Title: Bos taurus COASY Bifunctional coenzyme A synthase [E1BEL9]

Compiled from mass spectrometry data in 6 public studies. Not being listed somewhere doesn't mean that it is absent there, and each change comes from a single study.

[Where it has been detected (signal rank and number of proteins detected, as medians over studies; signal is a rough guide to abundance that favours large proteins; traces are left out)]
• kidney | no. 1100 of 5200 (1 study)
• sperm | no. 960 of 2100 (2 studies)
• submandibular gland | no. 1500 of 3100 (1 study)
• rumen epithelium | no. 1800 of 3000 (1 study)
• anterior pituitary | no. 2300 of 3800 (1 study)